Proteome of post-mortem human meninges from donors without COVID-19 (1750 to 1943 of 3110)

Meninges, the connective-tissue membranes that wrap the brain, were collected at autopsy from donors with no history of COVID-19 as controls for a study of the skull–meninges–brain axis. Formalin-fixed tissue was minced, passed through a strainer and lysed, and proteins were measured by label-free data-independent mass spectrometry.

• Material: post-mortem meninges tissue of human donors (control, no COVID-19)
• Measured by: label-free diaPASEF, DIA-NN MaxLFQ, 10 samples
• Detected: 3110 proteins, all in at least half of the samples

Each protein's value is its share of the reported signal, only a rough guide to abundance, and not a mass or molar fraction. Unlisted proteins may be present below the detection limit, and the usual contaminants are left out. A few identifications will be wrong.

| symbol | protein name | amount (ppm) | found in |
| --- | --- | --- | --- |
| DCLK1 | Serine/threonine-protein kinase DCLK1 | 52 | 10/10 |
| PSMD13 | 26S proteasome non-ATPase regulatory subunit 13 | 52 | 10/10 |
| SRSF6 | Serine/arginine-rich splicing factor 6 | 52 | 8/10 |
| BCAP31 | B-cell receptor-associated protein 31 | 52 | 10/10 |
| RRAGC | Ras-related GTP-binding protein C | 52 | 9/10 |
| PSMB8 | Proteasome subunit beta type-8 | 52 | 8/10 |
| ALDH4A1 | Delta-1-pyrroline-5-carboxylate dehydrogenase, mitochondrial | 52 | 10/10 |
| MINPP1 | Multiple inositol polyphosphate phosphatase 1 | 52 | 10/10 |
| LARS1 | Leucine--tRNA ligase, cytoplasmic | 52 | 10/10 |
| GGH | Gamma-glutamyl hydrolase | 52 | 10/10 |
| FH | Fumarate hydratase, mitochondrial | 52 | 7/10 |
| AUH | Methylglutaconyl-CoA hydratase, mitochondrial | 52 | 6/10 |
| SNTA1 | Alpha-1-syntrophin | 51 | 5/10 |
| FKBP4 | Peptidyl-prolyl cis-trans isomerase FKBP4 | 51 | 10/10 |
| OAS3 | 2'-5'-oligoadenylate synthase 3 | 51 | 9/10 |
| EXT1 | Exostosin-1 | 51 | 7/10 |
| SLC27A3 | Long-chain fatty acid transport protein 3 | 51 | 9/10 |
| RPL17 | Large ribosomal subunit protein uL22 | 51 | 6/10 |
| SLC1A2 | Excitatory amino acid transporter 2 | 51 | 6/10 |
| TUBB3 | Tubulin beta-3 chain | 51 | 9/10 |
| CNN2 | Calponin-2 | 51 | 9/10 |
| PBXIP1 | Pre-B-cell leukemia transcription factor-interacting protein 1 | 51 | 9/10 |
| RHCE | Blood group Rh(CE) polypeptide | 51 | 6/10 |
| COPS7A | COP9 signalosome complex subunit 7a | 51 | 9/10 |
| ADD2 | Beta-adducin | 51 | 8/10 |
| VDAC3 | Non-selective voltage-gated ion channel VDAC3 | 51 | 10/10 |
| MRPL46 | Large ribosomal subunit protein mL46 | 51 | 8/10 |
| LNPEP | Leucyl-cystinyl aminopeptidase | 51 | 10/10 |
| MAOB | Amine oxidase [flavin-containing] B | 51 | 10/10 |
| DUSP23 | Dual specificity protein phosphatase 23 | 51 | 10/10 |
| PFDN1 | Prefoldin subunit 1 | 50 | 10/10 |
| DDX5 | Probable ATP-dependent RNA helicase DDX5 | 50 | 10/10 |
| SURF4 | Surfeit locus protein 4 | 50 | 10/10 |
| C1QA | Complement C1q subcomponent subunit A | 50 | 9/10 |
| CTSS | Cathepsin S | 50 | 8/10 |
| OSBP | Oxysterol-binding protein 1 | 50 | 10/10 |
| SCRN2 | Secernin-2 | 50 | 8/10 |
| SEC22B | Vesicle-trafficking protein SEC22b | 50 | 9/10 |
| ABCD3 | ATP-binding cassette sub-family D member 3 | 50 | 10/10 |
| NQO2 | Ribosyldihydronicotinamide dehydrogenase [quinone] | 50 | 6/10 |
| VPS45 | Vacuolar protein sorting-associated protein 45 | 50 | 10/10 |
| COCH | Cochlin | 50 | 6/10 |
| ICAM1 | Intercellular adhesion molecule 1 | 50 | 9/10 |
| AGPAT1 | 1-acyl-sn-glycerol-3-phosphate acyltransferase alpha | 50 | 9/10 |
| USP15 | Ubiquitin carboxyl-terminal hydrolase 15 | 50 | 10/10 |
| ACADL | Long-chain specific acyl-CoA dehydrogenase, mitochondrial | 50 | 7/10 |
| SELENOM | Selenoprotein M | 50 | 10/10 |
| LMCD1 | LIM and cysteine-rich domains protein 1 | 50 | 10/10 |
| YARS1 | Tyrosine--tRNA ligase, cytoplasmic | 50 | 10/10 |
| NTMT1 | N-terminal Xaa-Pro-Lys N-methyltransferase 1 | 50 | 9/10 |
| SCP2 | Sterol carrier protein 2 | 50 | 6/10 |
| CUL5 | Cullin-5 | 50 | 10/10 |
| HDHD3 | Haloacid dehalogenase-like hydrolase domain-containing protein 3 | 49 | 8/10 |
| SF3B1 | Splicing factor 3B subunit 1 | 49 | 10/10 |
| VPS29 | Vacuolar protein sorting-associated protein 29 | 49 | 8/10 |
| CAP2 | Adenylyl cyclase-associated protein 2 | 49 | 10/10 |
| SH3GLB1 | Endophilin-B1 | 49 | 9/10 |
| EPX | Eosinophil peroxidase | 49 | 9/10 |
| SNED1 | Sushi, nidogen and EGF-like domain-containing protein 1 | 49 | 9/10 |
| TIMP1 | Metalloproteinase inhibitor 1 | 49 | 10/10 |
| TRAPPC1 | Trafficking protein particle complex subunit 1 | 49 | 10/10 |
| DHRS4 | Dehydrogenase/reductase SDR family member 4 | 49 | 10/10 |
| CHCHD3 | MICOS complex subunit MIC19 | 49 | 10/10 |
| PPP1R12C | Protein phosphatase 1 regulatory subunit 12C | 49 | 10/10 |
| ATP1B2 | Sodium/potassium-transporting ATPase subunit beta-2 | 49 | 5/10 |
| RAB23 | Ras-related protein Rab-23 | 49 | 8/10 |
| APOA2 | Apolipoprotein A-II | 49 | 7/10 |
| NDUFA2 | NADH dehydrogenase [ubiquinone] 1 alpha subcomplex subunit 2 | 49 | 10/10 |
| NUDT5 | ADP-sugar pyrophosphatase | 49 | 9/10 |
| SF3A2 | Splicing factor 3A subunit 2 | 48 | 8/10 |
| RPS12 | Small ribosomal subunit protein eS12 | 48 | 7/10 |
| AFM | Afamin | 48 | 10/10 |
| GAPVD1 | GTPase-activating protein and VPS9 domain-containing protein 1 | 48 | 8/10 |
| DBT | Lipoamide acyltransferase component of branched-chain alpha-keto acid dehydrogenase complex, mitochondrial | 48 | 10/10 |
| ME1 | NADP-dependent malic enzyme | 48 | 8/10 |
| ACIN1 | Apoptotic chromatin condensation inducer in the nucleus | 48 | 10/10 |
| IVD | Isovaleryl-CoA dehydrogenase, mitochondrial | 48 | 10/10 |
| IAH1 | Isoamyl acetate-hydrolyzing esterase 1 homolog | 48 | 7/10 |
| CRMP1 | Dihydropyrimidinase-related protein 1 | 48 | 5/10 |
| MYO1F | Unconventional myosin-If | 48 | 9/10 |
| ERMP1 | Endoplasmic reticulum metallopeptidase 1 | 48 | 9/10 |
| PODXL | Podocalyxin | 48 | 10/10 |
| HIBADH | 3-hydroxyisobutyrate dehydrogenase, mitochondrial | 48 | 9/10 |
| ACP2 | Lysosomal acid phosphatase | 48 | 10/10 |
| SERPINA6 | Corticosteroid-binding globulin | 48 | 9/10 |
| RPL32 | Large ribosomal subunit protein eL32 | 48 | 7/10 |
| PGLYRP2 | N-acetylmuramoyl-L-alanine amidase | 48 | 8/10 |
| TCERG1 | Transcription elongation regulator 1 | 48 | 10/10 |
| NSFL1C | NSFL1 cofactor p47 | 48 | 7/10 |
| CASK | Peripheral plasma membrane protein CASK | 48 | 10/10 |
| HDHD2 | Haloacid dehalogenase-like hydrolase domain-containing protein 2 | 48 | 8/10 |
| IDH3B | Isocitrate dehydrogenase [NAD] subunit beta, mitochondrial | 47 | 8/10 |
| IGLV9-49 | Immunoglobulin lambda variable 9-49 | 47 | 7/10 |
| OTULINL | Inactive ubiquitin thioesterase OTULINL | 47 | 9/10 |
| SSC5D | Soluble scavenger receptor cysteine-rich domain-containing protein SSC5D | 47 | 10/10 |
| CPA3 | Mast cell carboxypeptidase A | 47 | 9/10 |
| FARSA | Phenylalanine--tRNA ligase alpha subunit | 47 | 8/10 |
| ERP29 | Endoplasmic reticulum resident protein 29 | 47 | 10/10 |
| FBL | rRNA 2'-O-methyltransferase fibrillarin | 47 | 9/10 |
| LAMA1 | Laminin subunit alpha-1 | 47 | 10/10 |
| MYO6 | Unconventional myosin-VI | 47 | 8/10 |
| SH3PXD2B | SH3 and PX domain-containing protein 2B | 47 | 9/10 |
| MMP9 | Matrix metalloproteinase-9 | 47 | 7/10 |
| VCAM1 | Vascular cell adhesion protein 1 | 47 | 7/10 |
| JUP | Junction plakoglobin | 47 | 10/10 |
| DDX39B | Spliceosome RNA helicase DDX39B | 47 | 10/10 |
| IGHV3-9 | Immunoglobulin heavy variable 3-9 | 47 | 8/10 |
| NUP107 | Nuclear pore complex protein Nup107 | 47 | 10/10 |
| HNRNPUL1 | Heterogeneous nuclear ribonucleoprotein U-like protein 1 | 47 | 10/10 |
| PFKP | ATP-dependent 6-phosphofructokinase, platelet type | 47 | 10/10 |
| CD93 | Complement component C1q receptor | 47 | 8/10 |
| CCDC22 | Coiled-coil domain-containing protein 22 | 47 | 10/10 |
| PDLIM2 | PDZ and LIM domain protein 2 | 47 | 8/10 |
| DDX6 | Probable ATP-dependent RNA helicase DDX6 | 47 | 10/10 |
| CUL1 | Cullin-1 | 47 | 10/10 |
| UFM1 | Ubiquitin-fold modifier 1 | 47 | 7/10 |
| PLPBP | Pyridoxal phosphate homeostasis protein | 46 | 7/10 |
| HSDL2 | Hydroxysteroid dehydrogenase-like protein 2 | 46 | 7/10 |
| LTBP1 | Latent-transforming growth factor beta-binding protein 1 | 46 | 10/10 |
| SLC1A4 | Neutral amino acid transporter A | 46 | 9/10 |
| STX8 | Syntaxin-8 | 46 | 9/10 |
| AP3B1 | AP-3 complex subunit beta-1 | 46 | 10/10 |
| RETN | Resistin | 46 | 10/10 |
| SMAP2 | Stromal membrane-associated protein 2 | 46 | 9/10 |
| FKBP10 | Peptidyl-prolyl cis-trans isomerase FKBP10 | 46 | 10/10 |
| CAPN5 | Calpain-5 | 46 | 10/10 |
| QNG1 | Queuosine 5'-phosphate N-glycosylase/hydrolase | 46 | 6/10 |
| KTN1 | Kinectin | 46 | 9/10 |
| LPCAT2 | Lysophosphatidylcholine acyltransferase 2 | 46 | 9/10 |
| HPCAL1 | Hippocalcin-like protein 1 | 46 | 9/10 |
| HDAC1 | Histone deacetylase 1 | 46 | 10/10 |
| RPS27/RPS27L | Small ribosomal subunit protein eS27 | 46 | 9/10 |
| CACYBP | Calcyclin-binding protein | 46 | 10/10 |
| UPF1 | Regulator of nonsense transcripts 1 | 46 | 9/10 |
| PPP2R5D | Serine/threonine-protein phosphatase 2A 56 kDa regulatory subunit delta isoform | 46 | 8/10 |
| HGS | Hepatocyte growth factor-regulated tyrosine kinase substrate | 46 | 10/10 |
| TRA2B | Transformer-2 protein homolog beta | 46 | 10/10 |
| EPS15 | Epidermal growth factor receptor substrate 15 | 46 | 10/10 |
| NRP2 | Neuropilin-2 | 46 | 9/10 |
| QPRT | Nicotinate-nucleotide pyrophosphorylase [carboxylating] | 46 | 5/10 |
| C4BPB | C4b-binding protein beta chain | 46 | 9/10 |
| SPR | Sepiapterin reductase | 46 | 10/10 |
| DNAJB1 | DnaJ homolog subfamily B member 1 | 46 | 7/10 |
| SEC14L2 | SEC14-like protein 2 | 46 | 5/10 |
| AGA | N(4)-(beta-N-acetylglucosaminyl)-L-asparaginase | 46 | 9/10 |
| COL4A6 | Collagen alpha-6(IV) chain | 45 | 9/10 |
| VIT | Vitrin | 45 | 7/10 |
| ZC3HAV1 | Zinc finger CCCH-type antiviral protein 1 | 45 | 9/10 |
| SRP9 | Signal recognition particle 9 kDa protein | 45 | 8/10 |
| SLK | STE20-like serine/threonine-protein kinase | 45 | 8/10 |
| SLC27A1 | Long-chain fatty acid transport protein 1 | 45 | 10/10 |
| ACAA1 | 3-ketoacyl-CoA thiolase, peroxisomal | 45 | 10/10 |
| LAMTOR5 | Ragulator complex protein LAMTOR5 | 45 | 10/10 |
| AOX1 | Aldehyde oxidase | 45 | 8/10 |
| TMED1 | Transmembrane emp24 domain-containing protein 1 | 45 | 9/10 |
| HLA-DPB1 | HLA class II histocompatibility antigen, DP beta 1 chain | 45 | 8/10 |
| MTDH | Protein LYRIC | 45 | 9/10 |
| STAT2 | Signal transducer and activator of transcription 2 | 45 | 7/10 |
| SFXN3 | Sideroflexin-3 | 45 | 9/10 |
| NUP160 | Nuclear pore complex protein Nup160 | 45 | 9/10 |
| ARCN1 | Coatomer subunit delta | 45 | 10/10 |
| HS1BP3 | HCLS1-binding protein 3 | 45 | 9/10 |
| SRSF9 | Serine/arginine-rich splicing factor 9 | 45 | 10/10 |
| STAT6 | Signal transducer and activator of transcription 6 | 45 | 10/10 |
| WNK1 | Serine/threonine-protein kinase WNK1 | 45 | 7/10 |
| UBXN6 | UBX domain-containing protein 6 | 45 | 9/10 |
| LTC4S | Leukotriene C4 synthase | 45 | 7/10 |
| COMP | Cartilage oligomeric matrix protein | 45 | 7/10 |
| VPS33A | Vacuolar protein sorting-associated protein 33A | 45 | 9/10 |
| MFSD10 | Major facilitator superfamily domain-containing protein 10 | 45 | 10/10 |
| PLP1 | Myelin proteolipid protein | 44 | 10/10 |
| TOMM20 | Mitochondrial import receptor subunit TOM20 homolog | 44 | 7/10 |
| PRKACB | cAMP-dependent protein kinase catalytic subunit beta | 44 | 10/10 |
| SUMF2 | Inactive C-alpha-formylglycine-generating enzyme 2 | 44 | 10/10 |
| ATG3 | Ubiquitin-like-conjugating enzyme ATG3 | 44 | 10/10 |
| RFLNA | Refilin-A | 44 | 6/10 |
| THBS2 | Thrombospondin-2 | 44 | 9/10 |
| OAF | Out at first protein homolog | 44 | 8/10 |
| KDSR | 3-ketodihydrosphingosine reductase | 44 | 9/10 |
| USP7 | Ubiquitin carboxyl-terminal hydrolase 7 | 44 | 10/10 |
| NOP56 | Nucleolar protein 56 | 44 | 9/10 |
| SNRNP40 | U5 small nuclear ribonucleoprotein 40 kDa protein | 44 | 9/10 |
| TPP2 | Tripeptidyl-peptidase 2 | 44 | 9/10 |
| CARS1 | Cysteine--tRNA ligase, cytoplasmic | 44 | 9/10 |
| TBC1D2B | TBC1 domain family member 2B | 44 | 9/10 |
| DCTN6 | Dynactin subunit 6 | 44 | 7/10 |
| ACSS3 | Acyl-CoA synthetase short-chain family member 3, mitochondrial | 44 | 8/10 |
| EEA1 | Early endosome antigen 1 | 44 | 10/10 |
| MME | Neprilysin | 44 | 7/10 |
| CD81 | CD81 antigen | 44 | 8/10 |
| WDR77 | Methylosome protein WDR77 | 44 | 5/10 |
| TXNDC12 | Thioredoxin domain-containing protein 12 | 44 | 10/10 |
| RO60 | RNA-binding protein RO60 | 44 | 10/10 |
| COPG1 | Coatomer subunit gamma-1 | 44 | 10/10 |